Title: Protein abundance in naive wild-type Saccharomyces cerevisiae BY4741 grown on glucose (rows 1–192 of 4244)

Haploid wild-type baker's yeast of the laboratory strain BY4741 was grown to exponential phase in rich glucose medium (YPD) and lysed whole for proteomics. These cells are 'naive' because they had never been exposed to galactose. They form the untreated reference in a study of transcriptional memory, the faster re-induction of galactose genes in cells that have met galactose before.

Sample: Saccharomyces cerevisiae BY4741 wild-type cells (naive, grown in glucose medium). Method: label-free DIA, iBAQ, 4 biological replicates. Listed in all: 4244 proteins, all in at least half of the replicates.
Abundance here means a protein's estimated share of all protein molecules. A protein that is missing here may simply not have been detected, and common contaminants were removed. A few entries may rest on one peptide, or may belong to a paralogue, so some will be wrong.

1. CDC19 (Pyruvate kinase 1) [P00549]	3.2%
2. ADH1 (Alcohol dehydrogenase 1) [P00330]	2.9%
3. TEF1 (Elongation factor 1-alpha) [P02994]	2.8%
4. GPM1 (Phosphoglycerate mutase 1) [P00950]	2.8%
5. PGK1 (Phosphoglycerate kinase) [P00560]	2.6%
6. PDC1 (Pyruvate decarboxylase isozyme 1) [P06169]	2.2%
7. ENO2 (Enolase 2) [P00925]	2.1%
8. TDH1 (Glyceraldehyde-3-phosphate dehydrogenase 1) [P00360]	1.9%
9. FBA1 (Fructose-bisphosphate aldolase) [P14540]	1.8%
10. ENO1 (Enolase 1) [P00924]	1.8%
11. TDH3 (Glyceraldehyde-3-phosphate dehydrogenase 3) [P00359]	1.6%
12. SSA2 (Heat shock protein SSA2) [P10592]	1.3%
13. RPL13A (Large ribosomal subunit protein eL13A) [Q12690]	1.2%
14. SSB2 (Ribosome-associated molecular chaperone SSB2) [P40150]	1.2%
15. AHP1 (Peroxiredoxin AHP1) [P38013]	1.1%
16. TPI1 (Triosephosphate isomerase) [P00942]	1.1%
17. RPS14A (Small ribosomal subunit protein uS11A) [P06367]	1.1%
18. RPS0B (Small ribosomal subunit protein uS2B) [P46654]	1.1%
19. RPL4A (Large ribosomal subunit protein uL4A) [P10664]	1.1%
20. RPL26B (Large ribosomal subunit protein uL24B) [P53221]	0.94%
21. RPL27A (Large ribosomal subunit protein eL27A) [P0C2H6]	0.94%
22. RPL38 (Large ribosomal subunit protein eL38) [P49167]	0.91%
23. RPL17A (Large ribosomal subunit protein uL22A) [P05740]	0.91%
24. RPL25 (Large ribosomal subunit protein uL23) [P04456]	0.87%
25. RPL36B (Large ribosomal subunit protein eL36B) [O14455]	0.86%
26. RPS3 (Small ribosomal subunit protein uS3) [P05750]	0.76%
27. RPL21A (Large ribosomal subunit protein eL21A) [Q02753]	0.76%
28. TSA1 (Peroxiredoxin TSA1) [P34760]	0.74%
29. RPP0 (Large ribosomal subunit protein uL10) [P05317]	0.73%
30. RPL33A (Large ribosomal subunit protein eL33A) [P05744]	0.71%
31. RPS26A (Small ribosomal subunit protein eS26A) [P39938]	0.7%
32. RPL8A (Large ribosomal subunit protein eL8A) [P17076]	0.67%
33. CPR1 (Peptidyl-prolyl cis-trans isomerase) [P14832]	0.63%
34. ASC1 (Small ribosomal subunit protein RACK1) [P38011]	0.62%
35. RPL15A (Large ribosomal subunit protein eL15A) [P05748]	0.61%
36. RPS9A (Small ribosomal subunit protein uS4A) [O13516]	0.61%
37. RPP2B (Large ribosomal subunit protein P2B) [P02400]	0.58%
38. RPS31 (Ubiquitin-ribosomal protein eS31 fusion protein) [P05759]	0.55%
39. RPS5 (Small ribosomal subunit protein uS7) [P26783]	0.55%
40. RPL32 (Large ribosomal subunit protein eL32) [P38061]	0.53%
41. RPS21A (Small ribosomal subunit protein eS21A) [P0C0V8]	0.53%
42. EFT1 (Elongation factor 2) [P32324]	0.51%
43. RPL28 (Large ribosomal subunit protein uL15) [P02406]	0.51%
44. TMA19 (Translationally-controlled tumor protein homolog) [P35691]	0.51%
45. RPS1B (Small ribosomal subunit protein eS1B) [P23248]	0.5%
46. RPS7B (Small ribosomal subunit protein eS7B) [P48164]	0.5%
47. RPL3 (Large ribosomal subunit protein uL3) [P14126]	0.49%
48. RPL7A (Large ribosomal subunit protein uL30A) [P05737]	0.49%
49. RPL31A (Large ribosomal subunit protein eL31A) [P0C2H8]	0.47%
50. HSP82 (ATP-dependent molecular chaperone HSP82) [P02829]	0.47%
51. RPS20 (Small ribosomal subunit protein uS10) [P38701]	0.47%
52. RPS28A (Small ribosomal subunit protein eS28A) [Q3E7X9]	0.47%
53. EFB1 (Elongation factor 1-beta) [P32471]	0.47%
54. STM1 (Suppressor protein STM1) [P39015]	0.46%
55. GPP1 (Glycerol-1-phosphate phosphohydrolase 1) [P41277]	0.46%
56. ILV5 (Ketol-acid reductoisomerase, mitochondrial) [P06168]	0.46%
57. RPL5 (Large ribosomal subunit protein uL18) [P26321]	0.45%
58. RPS13 (Small ribosomal subunit protein uS15) [P05756]	0.44%
59. RPS12 (Small ribosomal subunit protein eS12) [P48589]	0.44%
60. RPS7A (Small ribosomal subunit protein eS7A) [P26786]	0.42%
61. ALD6 (Magnesium-activated aldehyde dehydrogenase, cytosolic) [P54115]	0.42%
62. RPL30 (Large ribosomal subunit protein eL30) [P14120]	0.4%
63. RPL14B (Large ribosomal subunit protein eL14B) [P38754]	0.4%
64. RPL10 (Large ribosomal subunit protein uL16) [P41805]	0.4%
65. RPP2A (Large ribosomal subunit protein P2A) [P05319]	0.39%
66. RPL39 (Large ribosomal subunit protein eL39) [P04650]	0.39%
67. ACT1 (Actin) [P60010]	0.38%
68. FPR1 (FK506-binding protein 1) [P20081]	0.38%
69. RPS15 (Small ribosomal subunit protein uS19) [Q01855]	0.38%
70. RPL6A (Large ribosomal subunit protein eL6A) [Q02326]	0.37%
71. BMH1 (Protein BMH1) [P29311]	0.37%
72. RPL24B (Large ribosomal subunit protein eL24B) [P24000]	0.36%
73. IPP1 (Inorganic pyrophosphatase) [P00817]	0.36%
74. SOD1 (Superoxide dismutase [Cu-Zn]) [P00445]	0.35%
75. YEF3 (Elongation factor 3A) [P16521]	0.35%
76. ZEO1 (Protein ZEO1) [Q08245]	0.35%
77. RPS2 (Small ribosomal subunit protein uS5) [P25443]	0.34%
78. MMF1 (Protein MMF1, mitochondrial) [P40185]	0.33%
79. EGD2 (Nascent polypeptide-associated complex subunit alpha) [P38879]	0.32%
80. COF1 (Cofilin) [Q03048]	0.31%
81. TIF1 (ATP-dependent RNA helicase eIF4A) [P10081]	0.31%
82. PGI1 (Glucose-6-phosphate isomerase) [P12709]	0.3%
83. RPL16B (Large ribosomal subunit protein uL13B) [P26785]	0.29%
84. HXK2 (Hexokinase-2) [P04807]	0.28%
85. RPS29A (Small ribosomal subunit protein uS14A) [P41057]	0.28%
86. HSP10 (10 kDa heat shock protein, mitochondrial) [P38910]	0.27%
87. RPL9B (Large ribosomal subunit protein uL6B) [P51401]	0.26%
88. PSA1 (Mannose-1-phosphate guanyltransferase) [P41940]	0.26%
89. PMA1 (Plasma membrane ATPase 1) [P05030]	0.26%
90. SSE1 (Heat shock protein homolog SSE1) [P32589]	0.25%
91. SSC1 (Import motor subunit, mitochondrial) [P0CS90]	0.24%
92. GSP2 (GTP-binding nuclear protein GSP2/CNR2) [P32836]	0.21%
93. SAH1 (Adenosylhomocysteinase) [P39954]	0.21%
94. HTB1 (Histone H2B.1) [P02293]	0.2%
95. HYP2 (Eukaryotic translation initiation factor 5A-1) [P23301]	0.2%
96. EGD1 (Nascent polypeptide-associated complex subunit beta-1) [Q02642]	0.19%
97. CYS3 (Cystathionine gamma-lyase) [P31373]	0.19%
98. ADK1 (Adenylate kinase) [P07170]	0.19%
99. HSP60 (Heat shock protein 60, mitochondrial) [P19882]	0.18%
100. CYS4 (Cystathionine beta-synthase) [P32582]	0.17%
101. TEF4 (Elongation factor 1-gamma 2) [P36008]	0.17%
102. SSZ1 (Ribosome-associated complex subunit SSZ1) [P38788]	0.17%
103. SAM1 (S-adenosylmethionine synthase 1) [P10659]	0.16%
104. SSA1 (Heat shock protein SSA1) [P10591]	0.16%
105. POR1 (Non-selective voltage-gated ion channel 1) [P04840]	0.16%
106. MBF1 (Multiprotein-bridging factor 1) [O14467]	0.16%
107. RPL13B (Large ribosomal subunit protein eL13B) [P40212]	0.15%
108. VMA2 (V-type proton ATPase subunit B) [P16140]	0.15%
109. PAB1 (Polyadenylate-binding protein, cytoplasmic and nuclear) [P04147]	0.15%
110. TRR1 (Thioredoxin reductase 1) [P29509]	0.15%
111. TAL1 (Transaldolase) [P15019]	0.14%
112. GND1 (6-phosphogluconate dehydrogenase, decarboxylating 1) [P38720]	0.13%
113. TRX2 (Thioredoxin-2) [P22803]	0.13%
114. BAT1 (Branched-chain-amino-acid aminotransferase, mitochondrial) [P38891]	0.13%
115. TKL1 (Transketolase 1) [P23254]	0.13%
116. OYE2 (NADPH dehydrogenase 2) [Q03558]	0.13%
117. VMA4 (V-type proton ATPase subunit E) [P22203]	0.13%
118. SEC53 (Phosphomannomutase) [P07283]	0.13%
119. RPP1B (Large ribosomal subunit protein P1B) [P10622]	0.12%
120. RPL22A (Large ribosomal subunit protein eL22A) [P05749]	0.12%
121. RPL37A (Large ribosomal subunit protein eL37A) [P49166]	0.12%
122. RPS29B (Small ribosomal subunit protein uS14B) [P41058]	0.12%
123. HOM6 (Homoserine dehydrogenase) [P31116]	0.12%
124. SES1 (Serine--tRNA ligase, cytoplasmic) [P07284]	0.12%
125. VMA1 (V-type proton ATPase catalytic subunit A) [P17255]	0.12%
126. RPS21B (Small ribosomal subunit protein eS21B) [Q3E754]	0.12%
127. RPL16A (Large ribosomal subunit protein uL13A) [P26784]	0.11%
128. YRA1 (RNA annealing protein YRA1) [Q12159]	0.11%
129. HHF1 (Histone H4) [P02309]	0.11%
130. SNU13 (13 kDa ribonucleoprotein-associated protein) [P39990]	0.11%
131. MET6 (5-methyltetrahydropteroyltriglutamate--homocysteine methyltransferase) [P05694]	0.11%
132. YRB1 (Ran-specific GTPase-activating protein 1) [P41920]	0.11%
133. YHB1 (Flavohemoprotein) [P39676]	0.1%
134. SHM2 (Serine hydroxymethyltransferase, cytosolic) [P37291]	0.1%
135. SSB1 (Ribosome-associated molecular chaperone SSB1) [P11484]	0.1%
136. GRS1 (Glycine--tRNA ligase 1, mitochondrial) [P38088]	0.099%
137. OLA1 (Obg-like ATPase 1) [P38219]	0.099%
138. PFY1 (Profilin) [P07274]	0.098%
139. RPL37B (Large ribosomal subunit protein eL37B) [P51402]	0.097%
140. STI1 (Heat shock protein STI1) [P15705]	0.097%
141. KRS1 (Lysine--tRNA ligase, cytoplasmic) [P15180]	0.096%
142. NTF2 (Nuclear transport factor 2) [P33331]	0.096%
143. ARO8 (Aromatic/aminoadipate aminotransferase 1) [P53090]	0.095%
144. RPP1A (Large ribosomal subunit protein P1A) [P05318]	0.094%
145. RPL6B (Large ribosomal subunit protein eL6B) [P05739]	0.093%
146. SPE3 (Spermidine synthase SPE3) [Q12074]	0.092%
147. RPL33B (Large ribosomal subunit protein eL33B) [P41056]	0.09%
148. YKL023W (Uncharacterized protein YKL023W) [P36103]	0.09%
149. PIL1 (Sphingolipid long chain base-responsive protein PIL1) [P53252]	0.09%
150. GUK1 (Guanylate kinase) [P15454]	0.09%
151. TIF3 (Eukaryotic translation initiation factor 4B) [P34167]	0.09%
152. DED1 (ATP-dependent RNA helicase DED1) [P06634]	0.089%
153. GDH1 (NADP-specific glutamate dehydrogenase 1) [P07262]	0.088%
154. ARO4 (Phospho-2-dehydro-3-deoxyheptonate aldolase, tyrosine-inhibited) [P32449]	0.087%
155. ERG10 (Acetyl-CoA acetyltransferase) [P41338]	0.085%
156. IMD3 (Inosine-5'-monophosphate dehydrogenase 3) [P50095]	0.083%
157. THR4 (Threonine synthase) [P16120]	0.083%
158. YDJ1 (Mitochondrial protein import protein MAS5) [P25491]	0.082%
159. PFK1 (ATP-dependent 6-phosphofructokinase subunit alpha) [P16861]	0.082%
160. GUA1 (GMP synthase [glutamine-hydrolyzing]) [P38625]	0.081%
161. GUS1 (Glutamate--tRNA ligase, cytoplasmic) [P46655]	0.081%
162. SIS1 (Protein SIS1) [P25294]	0.081%
163. ACO1 (Aconitate hydratase, mitochondrial) [P19414]	0.079%
164. ZUO1 (Zuotin) [P32527]	0.079%
165. TPM1 (Tropomyosin-1) [P17536]	0.078%
166. TRX1 (Thioredoxin-1) [P22217]	0.078%
167. NHP6A (Non-histone chromosomal protein 6A) [P11632]	0.078%
168. SUB2 (ATP-dependent RNA helicase SUB2) [Q07478]	0.078%
169. HOM2 (Aspartate-semialdehyde dehydrogenase) [P13663]	0.078%
170. ADO1 (Adenosine kinase) [P47143]	0.077%
171. PFK2 (ATP-dependent 6-phosphofructokinase subunit beta) [P16862]	0.077%
172. RPL26A (Large ribosomal subunit protein uL24A) [P05743]	0.077%
173. SGT2 (Small glutamine-rich tetratricopeptide repeat-containing protein 2) [Q12118]	0.077%
174. DPS1 (Aspartate--tRNA ligase, cytoplasmic) [P04802]	0.076%
175. CDC48 (Cell division control protein 48) [P25694]	0.075%
176. SUI1 (Eukaryotic translation initiation factor eIF-1) [P32911]	0.075%
177. HSC82 (ATP-dependent molecular chaperone HSC82) [P15108]	0.075%
178. RPL8B (Large ribosomal subunit protein eL8B) [P29453]	0.075%
179. GCD11 (Eukaryotic translation initiation factor 2 subunit gamma) [P32481]	0.073%
180. VMA10 (V-type proton ATPase subunit G) [P48836]	0.073%
181. YNK1 (Nucleoside diphosphate kinase) [P36010]	0.073%
182. RNR4 (Ribonucleoside-diphosphate reductase small chain 2) [P49723]	0.073%
183. BGL2 (Glucan 1,3-beta-glucosidase) [P15703]	0.072%
184. FUR1 (Uracil phosphoribosyltransferase) [P18562]	0.072%
185. PDB1 (Pyruvate dehydrogenase E1 component subunit beta, mitochondrial) [P32473]	0.071%
186. ERG13 (Hydroxymethylglutaryl-CoA synthase) [P54839]	0.07%
187. ARC1 (tRNA-aminoacylation cofactor ARC1) [P46672]	0.07%
188. KAR2 (Endoplasmic reticulum chaperone BiP) [P16474]	0.069%
189. IDH2 (Isocitrate dehydrogenase [NAD] subunit 2, mitochondrial) [P28241]	0.068%
190. THS1 (Threonine--tRNA ligase, cytoplasmic) [P04801]	0.068%
191. AAT2 (Aspartate aminotransferase, cytoplasmic) [P23542]	0.068%
192. LEU1 (3-isopropylmalate dehydratase) [P07264]	0.068%

The most abundant proteins are glycolytic and fermentative enzymes such as pyruvate kinase CDC19, alcohol dehydrogenase ADH1, phosphoglycerate mutase GPM1 and pyruvate decarboxylase PDC1, together with translation elongation factor 1-alpha, followed by many ribosomal proteins. This is the expected make-up of yeast fermenting glucose in rapid growth.